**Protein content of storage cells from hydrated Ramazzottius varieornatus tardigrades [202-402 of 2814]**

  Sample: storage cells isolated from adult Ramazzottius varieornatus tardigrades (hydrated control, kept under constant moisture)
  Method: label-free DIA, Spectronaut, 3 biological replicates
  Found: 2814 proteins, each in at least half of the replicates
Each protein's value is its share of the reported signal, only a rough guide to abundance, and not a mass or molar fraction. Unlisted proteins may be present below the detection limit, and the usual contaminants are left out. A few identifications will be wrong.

Symbol,Protein name,Abundance (%)
RvY_09459-1,Dihydropyrimidine dehydrogenase [NADP(+)],0.069
RvY_18510-1,Glutamine synthetase,0.069
RvY_16379-1,RRM domain-containing protein,0.069
RvY_18697-1,Transaldolase,0.069
RvY_00639-1,Large ribosomal subunit protein uL6,0.069
RvY_15021-1,Aspartate aminotransferase,0.068
RvY_15658-1,"Alpha-1,4 glucan phosphorylase",0.067
RvY_16785-1,Uncharacterized protein,0.066
RvY_12349,Eukaryotic initiation factor 4A,0.065
RvY_15726-1,Catalase,0.064
RvY_05376-1,thioredoxin-dependent peroxiredoxin,0.064
RvY_09316,Nuclear receptor 2C2-associated protein,0.064
RvY_08932-1,Uncharacterized protein,0.063
RvY_17629-1,Glycerol-3-phosphate dehydrogenase [NAD(+)],0.063
RvY_13718-1,hydroxyacylglutathione hydrolase,0.062
RvY_01164,Small ribosomal subunit protein uS4,0.062
RvY_14261-1,Uncharacterized protein,0.061
RvY_11050-1,Calponin,0.061
RvY_09848-1,T-complex protein 1 subunit eta,0.061
RvY_01122-1,Uncharacterized protein,0.061
RvY_04633-1,Actin-interacting protein 1,0.061
RvY_08221-1,Uncharacterized protein,0.061
RvY_05337-1,Endoplasmic reticulum transmembrane protein,0.061
RvY_08640-1,Uncharacterized protein,0.06
RvY_12483-1,Chitin-binding type-3 domain-containing protein,0.06
RvY_00611,Uncharacterized protein,0.06
RvY_16663-1,UDP-glucuronosyltransferase,0.06
RvY_18533-1,Peptidase C1A papain C-terminal domain-containing protein,0.06
RvY_14515-1,Tr-type G domain-containing protein,0.06
RvY_14933,Uncharacterized protein,0.06
RvY_13997-1,SMP-LTD domain-containing protein,0.059
RvY_15454-1,Histone H4,0.059
RvY_18609-1,serine--tRNA ligase,0.058
RvY_05846-1,Glycosyl hydrolase family 38 C-terminal domain-containing protein,0.058
RvY_05240-1,DUF19 domain-containing protein,0.057
RvY_16825-1,CAHS15,0.057
RvY_03751,Uncharacterized protein,0.057
RvY_19303-1,acetyl-CoA C-acyltransferase,0.056
RvY_16935-1,"Trifunctional enzyme subunit alpha, mitochondrial",0.055
RvY_12906,Uncharacterized protein,0.055
RvY_19358-1,Polysaccharide lyase 14 domain-containing protein,0.055
RvY_12742-1,Uncharacterized protein,0.055
RvY_10245-1,Small ribosomal subunit protein uS17,0.055
RvY_01330-1,40S ribosomal protein S25,0.055
RvY_01407-4,Serine/arginine-rich splicing factor 2,0.055
RvY_05327-1,HSP90-1,0.054
RvY_08772-1,ADP/ATP translocase,0.054
RvY_15938-1,fumarate hydratase,0.054
RvY_18006-1,Attacin C-terminal domain-containing protein,0.054
RvY_13714-1,Uncharacterized protein,0.054
RvY_15115-1,Paramyosin,0.054
RvY_17642-1,HSP70-5,0.054
RvY_01600-1,Large ribosomal subunit protein uL16,0.053
RvY_10496-1,L-lactate dehydrogenase,0.053
RvY_01015-1,P-type domain-containing protein,0.053
RvY_04694-1,Uncharacterized protein,0.053
RvY_02204-1,VIT domain-containing protein,0.052
RvY_13051-1,EF-hand domain-containing protein,0.052
RvY_15497-1,Cyclase,0.051
RvY_03409-1,Large ribosomal subunit protein eL22,0.051
RvY_07020-1,Inositol-1-monophosphatase,0.05
RvY_12762-1,CUB domain-containing protein,0.05
RvY_02549-1,Translationally-controlled tumor protein homolog,0.049
RvY_16685-1,Uncharacterized protein,0.049
RvY_08671-1,Chorion peroxidase,0.049
RvY_13916-1,Tubulin beta chain,0.048
RvY_16113-1,PurE domain-containing protein,0.048
RvY_10136-1,glycogenin glucosyltransferase,0.048
RvY_02023-1,Pyruvate carboxylase,0.048
RvY_10684,peptidylprolyl isomerase,0.048
RvY_03235-1,Peptidase M24 domain-containing protein,0.048
RvY_04715-1,Cytosol aminopeptidase domain-containing protein,0.048
RvY_11608-1,Large ribosomal subunit protein eL34,0.048
RvY_01315-1,Uncharacterized protein,0.047
RvY_05985-1,Insulin-degrading enzyme,0.047
RvY_12765-1,Uncharacterized protein,0.047
RvY_17060-1,Vacuolar protein sorting-associated protein 13,0.047
RvY_00340-1,Uncharacterized protein,0.047
RvY_06035-1,Uncharacterized protein,0.047
RvY_00798-1,Calponin-homology (CH) domain-containing protein,0.046
RvY_14805-1,Uncharacterized protein,0.045
RvY_19258-1,"phosphoglucomutase (alpha-D-glucose-1,6-bisphosphate-dependent)",0.045
RvY_08838-1,Ig-like domain-containing protein,0.045
RvY_13575-1,UBA domain-containing protein,0.045
RvY_12172-1,Cytoplasmic aconitate hydratase,0.045
RvY_09451-1,Cathepsin L,0.045
RvY_06929-1,60S ribosomal protein L36,0.045
RvY_07243-1,Programmed cell death protein 4,0.044
RvY_10516-1,Moesin/ezrin/radixin homolog 1,0.044
RvY_18967-1,Translocon-associated protein subunit alpha,0.043
RvY_07952-1,Uncharacterized protein,0.043
RvY_02424-1,SAHS7,0.043
Dsup,Damage suppressor protein,0.043
RvY_08718,Ribosome receptor lysine/proline rich domain-containing protein,0.043
RvY_08518-1,Small ribosomal subunit protein RACK1,0.042
RvY_12668-1,WAP domain-containing protein,0.042
RvY_18251-1,Small ribosomal subunit protein eS28,0.042
RvY_18124-1,Myosin heavy chain,0.042
RvY_10575-1,Uncharacterized protein,0.042
RvY_15018-1,GST C-terminal domain-containing protein,0.042
RvY_01609-1,RNA helicase,0.041
RvY_17072-1,T-complex protein 1 subunit gamma,0.041
RvY_09320-1,Glutaredoxin domain-containing protein,0.041
RvY_14174-1,Elongation factor Tu,0.041
RvY_04156-1,EF-hand domain-containing protein,0.041
RvY_16493-1,Serpin domain-containing protein,0.041
RvY_12595-1,Uncharacterized protein,0.041
RvY_14833-1,Uncharacterized protein,0.041
RvY_18233,Uncharacterized protein,0.04
RvY_14905-1,"Propionyl-CoA carboxylase beta chain, mitochondrial",0.04
RvY_08708-1,carbonyl reductase (NADPH),0.04
RvY_15459-1,Tubulin alpha chain,0.04
RvY_10685-1,peptidylprolyl isomerase,0.04
RvY_07732-1,aldehyde dehydrogenase (NAD(+)),0.04
RvY_09123-1,cAMP-dependent protein kinase regulatory subunit,0.039
RvY_16498-1,Uncharacterized protein,0.039
RvY_14592-1,Aldehyde dehydrogenase domain-containing protein,0.039
RvY_08084-1,peptidylprolyl isomerase,0.039
RvY_10361-1,D-3-phosphoglycerate dehydrogenase,0.038
RvY_04262-1,Uncharacterized protein,0.038
RvY_14984-1,Reticulon-like protein,0.038
RvY_17181-1,Uncharacterized protein,0.038
RvY_00331-1,"Aspartate--tRNA ligase, cytoplasmic",0.038
RvY_18278-1,P-type domain-containing protein,0.037
RvY_17830-1,Small ribosomal subunit protein uS2,0.037
RvY_06734-1,Chitin-binding type-2 domain-containing protein,0.037
RvY_09802-1,Uncharacterized protein,0.037
RvY_14536-1,Barrier-to-autointegration factor-like protein,0.037
RvY_01190-1,Tetraspanin,0.037
RvY_07510-1,Metalloendopeptidase,0.037
RvY_16660-1,UDP-glucuronosyltransferase,0.037
RvY_14178-1,Dynein light chain,0.037
RvY_15107-1,Alanine--tRNA ligase,0.037
RvY_12774-1,Uncharacterized protein,0.037
RvY_01241-1,LIM zinc-binding domain-containing protein,0.036
RvY_15158-1,phosphoethanolamine N-methyltransferase,0.036
RvY_10515-1,Formimidoyltransferase-cyclodeaminase,0.036
RvY_10397-1,Cytosol aminopeptidase domain-containing protein,0.036
RvY_19496-0,Small ribosomal subunit protein eS8,0.036
RvY_12154-1,SH3 domain-containing protein,0.036
RvY_15986-1,Phosphatidylethanolamine-binding protein,0.036
RvY_16033-1,PCI domain-containing protein,0.035
RvY_06541-1,BRO1 domain-containing protein,0.035
RvY_18109-1,Clathrin light chain,0.035
RvY_04967-1,VHS domain-containing protein,0.035
RvY_05670-1,Peptidase S1 domain-containing protein,0.035
RvY_12169-1,Cystatin domain-containing protein,0.035
RvY_16233-1,Uncharacterized protein,0.035
RvY_09258-1,Plectin/eS10 N-terminal domain-containing protein,0.035
RvY_17376-1,T-complex protein 1 subunit beta,0.035
RvY_11503,Papilin,0.035
RvY_06660-1,procollagen-proline 4-dioxygenase,0.034
RvY_17455-1,Calponin,0.034
RvY_18968-1,Hydroxymethylglutaryl-CoA synthase,0.034
RvY_17053-1,EF-hand domain-containing protein,0.034
RvY_06441-1,"C-1-tetrahydrofolate synthase, cytoplasmic",0.034
RvY_09966-1,Tubulin beta chain,0.034
RvY_09564-1,Elongation factor 1-gamma,0.034
RvY_05613-1,3-oxo-5-alpha-steroid 4-dehydrogenase C-terminal domain-containing protein,0.033
RvY_17831-1,Large ribosomal subunit protein eL21,0.033
RvY_05571,Calcium-transporting ATPase,0.033
RvY_03446-1,Uncharacterized protein,0.033
RvY_02765-1,Uncharacterized protein,0.033
RvY_06963-1,Eukaryotic translation initiation factor 4C,0.033
RvY_09572-1,Glycine--tRNA ligase,0.033
RvY_18507-1,6-phosphogluconolactonase,0.033
RvY_08287,glutathione transferase,0.032
RvY_14481-1,Urocanate hydratase,0.032
RvY_13107-1,DOMON domain-containing protein,0.032
RvY_11360-1,DUF1264 domain-containing protein,0.032
RvY_13475-1,HSP20-7,0.032
RvY_03805-1,Uncharacterized protein,0.032
RvY_08222-1,Uncharacterized protein,0.032
RvY_08680-1,Electron transfer flavoprotein subunit beta,0.032
RvY_12435-1,cystathionine gamma-lyase,0.032
RvY_12754-1,Peptidase M1 leukotriene A4 hydrolase/aminopeptidase C-terminal domain-containing protein,0.032
RvY_02655-1,H/ACA ribonucleoprotein complex subunit 2,0.031
RvY_12633,ZP domain-containing protein,0.031
RvY_12183-1,Sulfotransferase domain-containing protein,0.031
RvY_09864-1,4a-hydroxytetrahydrobiopterin dehydratase,0.031
RvY_17172-1,Sema domain-containing protein,0.03
RvY_15748-1,Clathrin heavy chain,0.03
RvY_13580-1,peptidylprolyl isomerase,0.03
RvY_07476-1,SEA domain-containing protein,0.03
RvY_07975-1,Metalloendopeptidase,0.03
RvY_06744-1,Metalloendopeptidase,0.03
RvY_02028-1,Carboxylesterase type B domain-containing protein,0.03
RvY_13923-1,Dolichyl-diphosphooligosaccharide--protein glycosyltransferase subunit 2,0.03
RvY_18926-1,"Fructose-1,6-bisphosphatase isozyme 2",0.029
RvY_09532-1,"Dihydrolipoyllysine-residue succinyltransferase component of 2-oxoglutarate dehydrogenase complex, mitochondrial",0.029
RvY_12800-1,(S)-3-amino-2-methylpropionate transaminase,0.029
RvY_08656-1,Adenosylhomocysteinase,0.029
RvY_12965-1,Uncharacterized protein,0.029
RvY_03856-1,Thyroglobulin type-1 domain-containing protein,0.029
RvY_00232,Vinculin,0.029
RvY_11033-1,K Homology domain-containing protein,0.029
RvY_17368-1,Arf-GAP domain-containing protein,0.028
RvY_14005-1,Tumor protein D52,0.028
RvY_03213-1,MD-2-related lipid-recognition domain-containing protein,0.028
RvY_04963-1,"Trans-1,2-dihydrobenzene-1,2-diol dehydrogenase",0.028
RvY_17064-1,Lysosomal-associated transmembrane protein 4A,0.028